# Sus scrofa ARMC1, Armadillo repeat-containing protein 1

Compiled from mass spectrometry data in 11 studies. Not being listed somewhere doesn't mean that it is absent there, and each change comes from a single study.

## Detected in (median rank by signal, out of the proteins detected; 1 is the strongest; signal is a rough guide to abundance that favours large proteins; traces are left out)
pancreatic ductal organoids | rank 2300 of 8300 (1 study)
left atrium | rank 1900 of 5200 (1 study)
right atrium | rank 1900 of 5200 (1 study)
right ventricle | rank 1900 of 5000 (1 study)
left ventricle | rank 2000 of 5000 (1 study)
cerebral cortex | rank 2100 of 4600 (1 study)
pancreas | rank 2600 of 6500 (2 studies, 2300 to 2800)
liver | rank 2700 of 5600 (1 study)
caudate nucleus | rank 2600 of 5100 (1 study)
heart left ventricle | rank 2300 of 3500 (1 study)
longissimus dorsi muscle | rank 3000 of 5100 (1 study)
endometrium | rank 3300 of 5100 (1 study)
lung | rank 3600 of 6100 (1 study)
anterior pituitary cells | rank 3900 of 6400 (1 study)

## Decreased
6 months vs 0 months old, large-body Lijiang pigs [longissimus dorsi muscle of large-body Lijiang pigs]: 1.6x (n=3)